## MAM domain-containing glycosylphosphatidylinositol anchor protein 1 (Mdga1) in Mus musculus

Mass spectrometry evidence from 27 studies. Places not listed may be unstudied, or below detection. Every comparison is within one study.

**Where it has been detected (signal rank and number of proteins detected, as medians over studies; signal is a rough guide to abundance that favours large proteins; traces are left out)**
- cerebrospinal fluid | no. 1100 of 2200 (3 studies, 880 to 1400)
- hippocampal neurons | no. 2600 of 8000 (1 study)
- cortical neurons | no. 2900 of 8600 (1 study)
- diaphragm | no. 3300 of 6100 (1 study)
- hippocampus | no. 3500 of 6600 (9 studies, middle half 3300 to 4500)
- retina | no. 3900 of 7500 (2 studies, 3000 to 4700)
- cerebral cortex | no. 4200 of 7900 (2 studies, 3300 to 5000)
- striatum | no. 4200 of 7700 (2 studies, 4000 to 4400)
- brain | no. 4400 of 7700 (4 studies, 3500 to 5300)
- primary neurons | no. 4900 of 9200 (1 study)
- liver | no. 4800 of 8200 (2 studies, 3700 to 5900)
- thalamus | no. 5400 of 8800 (1 study)
- kidney | no. 6400 of 11000 (1 study)

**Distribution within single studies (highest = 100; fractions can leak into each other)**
- brain 100, liver 47, kidney 36
- olfactory bulb 100, hippocampus 89, septum 79, tectum 59, down to cerebellum 32

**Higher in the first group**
- cerebrospinal fluid of 3-month-old C57BL/6J mice | pexidartinib (PLX3397) microglia depletion vs untreated control | 1.7x (n=9)

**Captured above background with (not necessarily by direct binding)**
- primary hippocampal neurons from wild-type neonatal mice cultured to DIV12, biotinylated by antibody-guided proximity labeling | anti-IgLON5 antibody-induced IgLON5 cluster proximity labeling vs control IgG labeling | 8.1x (n=4)
- streptavidin pull-downs of APEX2-biotinylated proteins from the striatum of adult mice with Anxa1-Cre-targeted dopamine axons | Anxa1-Cre APEX2 pull-down vs Cre-negative control, Lrrk2 G2019S vehicle | quantified only in G2019S vehicle (n=3)
- streptavidin pull-downs of APEX2-biotinylated proteins from the substantia nigra pars compacta of adult mice with Anxa1-Cre-targeted dopamine neurons | Anxa1-Cre APEX2 pull-down vs Cre-negative control, Lrrk2 G2019S vehicle | quantified only in G2019S vehicle (n=3)

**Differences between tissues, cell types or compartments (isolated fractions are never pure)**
- Mus musculus | kidney vs brain | 2.8x lower (n=2)
- Mus musculus | liver vs brain | 2.2x lower (n=2)